Homo sapiens Osteoclast-stimulating factor 1 (OSTF1) (entries 1 to 289 of 867)

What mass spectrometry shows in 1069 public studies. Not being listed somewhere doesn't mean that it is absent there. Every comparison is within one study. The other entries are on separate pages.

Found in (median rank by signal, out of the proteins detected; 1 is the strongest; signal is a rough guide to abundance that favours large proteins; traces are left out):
  monocyte-derived mature dendritic cells | rank 160 of 3900 (1 study)
  monocyte-derived mature dendritic cells (Homo sapiens with Human alphaherpesvirus 2) | rank 170 of 3900 (1 study)
  mature monocyte-derived dendritic cells | rank 200 of 3800 (1 study)
  monocyte-derived mature dendritic cells (Homo sapiens with Human alphaherpesvirus 1) | rank 230 of 3900 (1 study)
  mature monocyte-derived dendritic cells (Homo sapiens with human herpesvirus 1) | rank 230 of 3800 (1 study)
  microglia | rank 350 of 7200 (1 study)
  blood neutrophils | rank 270 of 3800 (9 studies, middle half 240 to 410)
  CD8+ CAR-T cells | rank 380 of 6400 (1 study)
  mature monocyte-derived dendritic cells (Homo sapiens with human herpesvirus 2) | rank 350 of 3800 (1 study)
  memory T cells | rank 440 of 5500 (1 study)
  BT40 cells | rank 400 of 4600 (1 study)
  activated CD4+ T cells | rank 350 of 3400 (1 study)
  NCI-H292 cells | rank 510 of 6000 (1 study)
  circulating osteoprogenitor cells | rank 370 of 2900 (1 study)
  monocytes | rank 380 of 2900 (4 studies, 210 to 480)
  CD8+ T cell clones | rank 390 of 2800 (1 study)
  monocytes (Homo sapiens with Zika virus) | rank 400 of 2800 (1 study)
  germinal vesicle oocytes | rank 600 of 6000 (1 study)
  CD4+ CAR-T cells | rank 570 of 5100 (1 study)
  monocyte-derived macrophages | rank 490 of 3900 (10 studies, middle half 410 to 820)
  neutrophils | rank 440 of 3100 (4 studies, 220 to 690)
  leukocytes | rank 240 of 880 (1 study)
  low-density neutrophils | rank 460 of 3200 (1 study)
  iPSC-derived macrophages | rank 570 of 4500 (4 studies, 170 to 600)
  SCaBER cells | rank 650 of 5400 (1 study)
  skin organoid epidermis | rank 740 of 7100 (1 study)
  iPSC-derived microglia | rank 610 of 4800 (4 studies, 280 to 1000)
  BeWo b30 cells | rank 570 of 4000 (1 study)
  macrophages | rank 550 of 3600 (2 studies, 510 to 590)
  CD4+ T cells | rank 820 of 7700 (3 studies, 430 to 4000)
  dental pulp stem cells | rank 630 of 4400 (1 study)
  CD4+CCR6+ T cells | rank 680 of 5000 (1 study)
  pelvis | rank 720 of 5400 (1 study)
  platelets | rank 550 of 3100 (7 studies, 400 to 1100)
  THP-1 macrophages | rank 570 of 3200 (11 studies, middle half 450 to 760)
  endothelial colony forming cells | rank 920 of 8300 (1 study)
  gingival crevicular fluid (Homo sapiens with microbial community) | rank 510 of 2500 (1 study)
  vertebra bone marrow | rank 760 of 5400 (1 study)
  motor cortex | rank 570 of 3000 (1 study)
  chorionic villi | rank 400 of 1500 (1 study)
  epidermis of skin equivalent | rank 630 of 3700 (1 study)
  THP-1 macrophages (Homo sapiens with Vaccinia virus) | rank 890 of 7200 (1 study)
  HCC1937 cells | rank 680 of 4100 (1 study)
  vertebra | rank 810 of 5700 (1 study)
  liver metastasis | rank 900 of 7000 (1 study)
  cardiac endothelial cells | rank 990 of 8400 (1 study)
  tonsil | rank 650 of 3600 (2 studies, 590 to 700)
  bone marrow leukemic blasts | rank 510 of 2200 (1 study)
  monocyte-derived dendritic cells | rank 520 of 2100 (1 study)
  leukemic stem/progenitor cells | rank 1000 of 7800 (1 study)
  regulatory T cells | rank 630 of 3100 (1 study)
  OCI-AML2 cells | rank 830 of 5200 (2 studies, 560 to 1100)
  lung endothelial cells | rank 1100 of 8500 (1 study)
  esophageal epithelium | rank 580 of 2500 (1 study)
  synovial fibroblasts | rank 750 of 4100 (2 studies, 510 to 990)
  placenta | rank 530 of 2000 (2 studies, 380 to 670)
  sputum | rank 560 of 2200 (2 studies, 270 to 840)
  2-cell embryo | rank 920 of 6100 (1 study)
  kidney endothelial cells | rank 1100 of 8500 (1 study)
  white blood cells | rank 550 of 2100 (2 studies, 110 to 1000)
  pelvis bone marrow | rank 890 of 5500 (1 study)
  gastric tumor tissue immune cells | rank 490 of 1600 (1 study)
  coronary artery endothelial cells | rank 770 of 3900 (4 studies, 550 to 1300)
  gingival crevicular fluid | rank 370 of 880 (1 study)
  induced regulatory T cells | rank 740 of 3500 (1 study)
  THP-1 cells (Homo sapiens with Mycobacterium marinum) | rank 690 of 3100 (1 study)
  oral squamous cell carcinoma | rank 850 of 4600 (1 study)
  liver endothelial cells | rank 1200 of 8400 (1 study)
  lung adenocarcinoma cells | rank 940 of 5600 (3 studies, 520 to 2800)
  glomeruli | rank 780 of 3800 (2 studies, 730 to 840)
  spleen | rank 720 of 3200 (1 study)
  Mono-Mac-6 cells | rank 990 of 6000 (1 study)
  cardiac microtissue | rank 730 of 3300 (1 study)
  ACH-3P cells | rank 650 of 2600 (1 study)
  CD3+ T cells | rank 710 of 3100 (1 study)
  blood outgrowth endothelial cells | rank 1200 of 8300 (1 study)
  skin-derived mast cells | rank 830 of 4100 (1 study)
  MM6 cells | rank 1000 of 5900 (1 study)
  lymphoma cell lines | rank 1200 of 9100 (1 study)
  SQ20B cells | rank 740 of 3200 (1 study)
  umbilical cord blood | rank 610 of 2200 (1 study)
  AGS cells | rank 960 of 5300 (3 studies, 940 to 1000)
  thymus | rank 730 of 3100 (1 study)
  jejunal mucosa | rank 1100 of 6400 (1 study)
  brain endothelial cells | rank 1200 of 8500 (1 study)
  head and neck squamous cell carcinoma tumor | rank 1300 of 9200 (1 study)
  cholangiocytes | rank 1200 of 7500 (1 study)
  KM12SM cells | rank 1100 of 6700 (1 study)
  lung alveoli | rank 560 of 1700 (1 study)
  THP-1 cells (Homo sapiens with Semliki Forest virus) | rank 960 of 4900 (1 study)
  organotypic epidermis | rank 1100 of 6700 (1 study)
  naive T cells | rank 1000 of 5400 (1 study)
  HUVEC | rank 1100 of 6500 (5 studies, 860 to 1600)
  carotid artery | rank 660 of 2200 (1 study)
  dermal interstitial fluid | rank 510 of 1300 (1 study)
  ocular surface | rank 570 of 1600 (1 study)
  peripheral blood mononuclear cells | rank 1100 of 5900 (5 studies, 670 to 1400)
  B cells | rank 780 of 2900 (3 studies, 560 to 2500)
  iPSC-derived endothelial cells | rank 1200 of 6700 (1 study)
  dermal lymphatic endothelial cells | rank 1000 of 4600 (1 study)
  surgical drain fluid | rank 610 of 1700 (1 study)
  CD8+ T cells | rank 720 of 2400 (4 studies, 510 to 1300)
  conventional CD4+ T cells | rank 810 of 3000 (1 study)
  oocytes | rank 660 of 1900 (1 study)
  colon goblet cells | rank 1200 of 6800 (1 study)
  JSQ-3 cells | rank 870 of 3300 (1 study)
  naive B cells | rank 880 of 3300 (2 studies, 730 to 1000)
  jejunal enterocytes | rank 1200 of 6200 (1 study)
  coronary artery smooth muscle cells | rank 970 of 4000 (1 study)
  epithelial cells | rank 820 of 2900 (1 study)
  umbilical vein endothelial cells | rank 1200 of 5600 (4 studies, 770 to 2200)
  intestinal epithelial cell monolayers | rank 1100 of 5500 (1 study)
  MV4-11 cells | rank 1200 of 6300 (6 studies, 840 to 1800)
  tumor interstitial fluid | rank 740 of 2200 (1 study)
  blood platelets | rank 790 of 2600 (4 studies, 710 to 1000)
  melanoma tumor | rank 810 of 2700 (1 study)
  bone marrow | rank 980 of 3800 (2 studies, 800 to 1100)
  iPSC-derived dopaminergic neurons | rank 1500 of 8800 (1 study)
  coronary artery | rank 470 of 880 (1 study)
  ML-2 cells | rank 1200 of 5800 (1 study)
  LP-1 cells | rank 1500 of 8100 (1 study)
  KM12C cells | rank 1300 of 6800 (1 study)
  saliva | rank 500 of 960 (2 studies, 440 to 560)
  endometrium | rank 1000 of 4000 (1 study)
  aortic endothelial cells | rank 1300 of 6100 (2 studies, 1100 to 1500)
  HaCaT cells | rank 930 of 3200 (8 studies, middle half 620 to 1500)
  choroid plexus organoids | rank 1300 of 6300 (1 study)
  VL-17A cells | rank 1300 of 6100 (1 study)
  colon mucosa | rank 1000 of 3700 (4 studies, 980 to 2200)
  cultured adipocytes | rank 1300 of 6000 (1 study)
  tear fluid | rank 930 of 3100 (4 studies, 590 to 1200)
  Ramos cells | rank 1100 of 4500 (5 studies, 200 to 1300)
  T47D cells | rank 1100 of 4300 (8 studies, middle half 820 to 1200)
  parietal cortex | rank 1000 of 3700 (1 study)
  THP-1 cells | rank 1100 of 4600 (18 studies, middle half 770 to 1800)
  OVCAR-8 cells | rank 1300 of 6000 (3 studies, 830 to 3900)
  Huh7 xenograft tumor (Homo sapiens with Mus musculus) | rank 1100 of 4400 (1 study)
  low-grade serous ovarian carcinoma cell lines | rank 1300 of 5500 (1 study)
  OECM-1 cells | rank 1400 of 6700 (1 study)
  Jurkat cells | rank 1300 of 5600 (19 studies, middle half 840 to 1800)
  T-ALL cells | rank 1500 of 7500 (1 study)
  SKM-1 cells | rank 1300 of 6000 (1 study)
  T24 cells | rank 1300 of 5700 (3 studies, 1100 to 2100)
  uterine fluid | rank 840 of 2400 (1 study)
  mobilized peripheral blood CD34+ cells | rank 1600 of 8300 (1 study)
  SW480 cells | rank 1500 of 7900 (5 studies, 1200 to 3100)
  glomerulus | rank 740 of 1800 (3 studies, 620 to 1200)
  tumor-associated macrophages | rank 1200 of 4700 (2 studies, 950 to 1400)
  peripheral blood leukemia cells | rank 1300 of 5600 (3 studies, 810 to 1400)
  OCI-AML5 cells | rank 1300 of 5900 (1 study)
  bone marrow mesenchymal stem cells | rank 1100 of 4000 (3 studies, 540 to 1900)
  MOLM-13 cells | rank 1400 of 5800 (3 studies, 880 to 1400)
  OPM-2 cells | rank 1600 of 8100 (1 study)
  T cells | rank 1100 of 3700 (7 studies, 260 to 1700)
  bone marrow mesenchymal stromal cells | rank 1200 of 4800 (2 studies, 900 to 1600)
  bronchoalveolar lavage fluid | rank 790 of 2000 (3 studies, 550 to 1300)
  anus | rank 900 of 2600 (1 study)
  SaOS-2 cells | rank 1300 of 5400 (2 studies, 510 to 2100)
  sonicate fluid | rank 940 of 2700 (1 study)
  urinary bladder | rank 990 of 3100 (2 studies, 940 to 1000)
  Panc 10.05 cells | rank 1300 of 5500 (1 study)
  ES-2 cells | rank 1300 of 4800 (1 study)
  intermediate monocytes | rank 1200 of 4100 (1 study)
  luminal progenitor cells | rank 1400 of 5800 (1 study)
  transplanted colon organoids | rank 1200 of 4700 (1 study)
  HGEK-16 gingival keratinocytes (Homo sapiens with Aggregatibacter actinomycetemcomitans) | rank 1000 of 3300 (1 study)
  OCI cells | rank 970 of 2900 (1 study)
  HL-60 cells | rank 1200 of 4600 (6 studies, 730 to 2500)
  adrenal gland | rank 1500 of 6300 (3 studies, 1200 to 2100)
  epidermis | rank 870 of 2300 (3 studies, 490 to 1100)
  chronic lymphocytic leukemia cells | rank 1100 of 3800 (3 studies, 910 to 1400)
  SEM cells | rank 1700 of 8100 (1 study)
  MOLT-4 cells | rank 1400 of 5600 (2 studies, 1100 to 1600)
  OCI-AML3 cells | rank 1200 of 4300 (3 studies, 1200 to 1300)
  HGEK-16 gingival keratinocytes (Homo sapiens with Aggregatibacter aphrophilus with Aggregatibacter actinomycetemcomitans) | rank 1100 of 3300 (1 study)
  peripheral blood AML blasts | rank 1400 of 5500 (1 study)
  pancreatic cancer cell lines | rank 1100 of 3500 (1 study)
  skin fibroblasts | rank 1200 of 4400 (7 studies, 780 to 1700)
  thrombus | rank 780 of 1800 (2 studies, 660 to 900)
  blood | rank 1100 of 3400 (1 study)
  HMEC-1 cells | rank 1100 of 3300 (1 study)
  AMO-1 cells | rank 1400 of 5300 (1 study)
  MCF10A cells | rank 1600 of 7200 (5 studies, 1300 to 2700)
  lung | rank 1100 of 3200 (10 studies, middle half 870 to 1600)
  kidney tubules | rank 1300 of 5000 (1 study)
  HMy2.C1R cells | rank 1700 of 7700 (1 study)
  MM.1S cells | rank 1400 of 5600 (8 studies, middle half 1000 to 1700)
  trophoblast stem cells | rank 1400 of 5200 (2 studies, 1000 to 1700)
  rectal cancer | rank 1200 of 4000 (1 study)
  NB4 cells | rank 1300 of 4900 (2 studies, 440 to 2200)
  EBC-1 cells | rank 1400 of 5000 (2 studies, 860 to 1800)
  SCC61 cells | rank 1100 of 3300 (1 study)
  jejunal enteroids | rank 1600 of 6700 (1 study)
  gastric tumor stroma | rank 760 of 1500 (1 study)
  colon | rank 1300 of 4400 (7 studies, 1000 to 2000)
  colon organoids | rank 1300 of 4800 (2 studies, 1300 to 1400)
  BJ-5ta cells | rank 1600 of 6400 (1 study)
  AML cells | rank 1500 of 5800 (4 studies, 1200 to 2600)
  occipital cortex | rank 1200 of 3800 (1 study)
  RPE1 cells | rank 1300 of 4600 (3 studies, 1000 to 1700)
  Kasumi-1 cells | rank 1300 of 4500 (3 studies, 860 to 1600)
  ovarian tumor | rank 1700 of 7300 (3 studies, 1400 to 2100)
  DU145 cells | rank 1500 of 6200 (2 studies, 1300 to 1800)
  HGEK-16 gingival keratinocytes (Homo sapiens with Aggregatibacter aphrophilus) | rank 1100 of 3300 (1 study)
  CD34+ hematopoietic stem/progenitor cells | rank 1600 of 7000 (1 study)
  AML blasts | rank 1500 of 5800 (2 studies, 870 to 2100)
  EOL-1 cells | rank 1500 of 5900 (1 study)
  carotid atherosclerotic plaque | rank 1300 of 4400 (1 study)
  lung microvascular endothelial cells | rank 1300 of 4600 (1 study)
  OE19 cells | rank 1100 of 3200 (1 study)
  adipose-derived stem cells | rank 1100 of 3100 (1 study)
  CCRF-CEM cells | rank 1200 of 3600 (1 study)
  LS174T cells | rank 1500 of 6000 (1 study)
  epidermal keratinocytes | rank 1000 of 2600 (2 studies, 510 to 1500)
  ALL-SIL cells | rank 1100 of 3300 (1 study)
  esophagus | rank 1000 of 2800 (6 studies, 500 to 2000)
  LS1034 cells | rank 1800 of 7900 (1 study)
  dermal fibroblasts | rank 1500 of 5700 (9 studies, middle half 1000 to 1800)
  skull bone marrow | rank 1300 of 4300 (1 study)
  bronchial epithelial cells (Homo sapiens with Severe acute respiratory syndrome coronavirus 2) | rank 1500 of 5400 (1 study)
  colorectal tumor | rank 1300 of 4000 (5 studies, 970 to 1700)
  lung tumor | rank 1400 of 4700 (5 studies, 1300 to 2000)
  PLB-985 cells | rank 1600 of 5900 (1 study)
  RC-K8 cells | rank 1800 of 7800 (1 study)
  pancreatic tumor | rank 1500 of 5100 (4 studies, 890 to 1800)
  placental villi (Homo sapiens with Zika virus) | rank 1200 of 3200 (1 study)
  H441 cells | rank 1800 of 7700 (2 studies, 1800 to 1900)
  U937 cells | rank 1500 of 5400 (6 studies, 500 to 1800)
  bronchial epithelial cells (Homo sapiens with Severe acute respiratory syndrome-related coronavirus) | rank 1500 of 5400 (1 study)
  HFFF2 cells (Homo sapiens with Human betaherpesvirus 5) | rank 1700 of 6800 (1 study)
  JJN-3 cells | rank 1900 of 8400 (1 study)
  UT-7 cells | rank 1600 of 5900 (1 study)
  HFF-1 cells (Homo sapiens with Monkeypox virus) | rank 1200 of 3000 (1 study)
  BEAS-2B cells | rank 1500 of 5100 (2 studies)
  JeKo-1 cells | rank 1600 of 5500 (1 study)
  SeAx cells | rank 1200 of 3500 (1 study)
  HFF-1 cells | rank 1500 of 4700 (4 studies, 1200 to 2200)
  lymphoblastoid cells | rank 1300 of 3600 (2 studies, 1100 to 1500)
  IMR-90 cells | rank 1800 of 7500 (1 study)
  pheochromocytoma cells | rank 1300 of 3600 (1 study)
  bronchial epithelial cells | rank 1600 of 5500 (1 study)
  semen | rank 910 of 1800 (1 study)
  testis | rank 960 of 2000 (1 study)
  prostate cancer cells | rank 2100 of 9600 (1 study)
  keratinocytes | rank 1400 of 4200 (5 studies, 580 to 1600)
  mural thrombus | rank 900 of 1700 (1 study)
  Burkitt lymphoma tumor | rank 1500 of 4900 (1 study)
  SK-MEL-28 cells | rank 1800 of 7000 (2 studies, 1800 to 1900)
  decidua | rank 950 of 1900 (1 study)
  SIG-M5 cells | rank 1700 of 5800 (1 study)
  ChiPS4 cells | rank 1400 of 3900 (1 study)
  PL-21 cells | rank 1700 of 5700 (1 study)
  MNT-1 cells | rank 1700 of 5800 (2 studies, 1000 to 2300)
  SK-OV-3 cells | rank 1500 of 4400 (4 studies, 1100 to 2800)
  sensorimotor cortex | rank 1300 of 3200 (1 study)
  amnion | rank 1000 of 2100 (1 study)
  bone marrow mesenchymal progenitor cells | rank 1300 of 3500 (1 study)
  colon cancer cells | rank 1700 of 6100 (1 study)
  internal thoracic artery endothelial cells | rank 1200 of 3000 (1 study)
  Merkel cell carcinoma xenograft tumor (Homo sapiens with Mus musculus) | rank 2300 of 11000 (1 study)
  N/TERT keratinocytes | rank 1500 of 4700 (1 study)
  NCI-H660 cells | rank 2200 of 9500 (1 study)
  gastric tumor tissue | rank 860 of 1500 (1 study)
  SW620 cells | rank 1800 of 6700 (4 studies, 1700 to 2800)
  U1 cells (Homo sapiens with Human immunodeficiency virus 1) | rank 1800 of 6400 (1 study)
  nasal secretions | rank 840 of 1400 (1 study)
  skin | rank 1300 of 3400 (11 studies, middle half 1200 to 1800)
  peripheral blood leukocytes | rank 1400 of 4100 (1 study)
  infrarenal aorta | rank 1100 of 2300 (1 study)
  HEL cells | rank 1700 of 5500 (1 study)
  placental villi | rank 1300 of 3200 (1 study)
  medulla oblongata | rank 1200 of 2900 (1 study)
  intestine | rank 1000 of 2200 (1 study)
  HFFF2 cells | rank 1900 of 6700 (1 study)
  MEG-01 cells | rank 1900 of 7300 (2 studies, 1500 to 2400)
  acute myeloid leukemia cells | rank 1500 of 4300 (1 study)
  paraganglioma | rank 1300 of 3500 (1 study)
  skull | rank 1500 of 4200 (2 studies, 1400 to 1600)
  gingiva | rank 860 of 1400 (1 study)
  GAMG cells | rank 1900 of 7000 (2 studies, 830 to 3000)
  limbal epithelial stem cells | rank 1500 of 4100 (1 study)
  white matter | rank 1400 of 3600 (3 studies, 1300 to 2300)
  intestinal organoid monolayers (Homo sapiens with microbial community) | rank 1800 of 6300 (1 study)
  middle temporal gyrus | rank 1300 of 3200 (1 study)
  LOUCY cells | rank 1400 of 3600 (1 study)
  A1847 cells | rank 1500 of 4400 (1 study)
  HT-29 cells | rank 2000 of 7500 (5 studies, 1000 to 2600)
  BxPC-3 cells | rank 1300 of 3300 (3 studies)
  HGEK-16 gingival keratinocytes | rank 1300 of 3100 (1 study)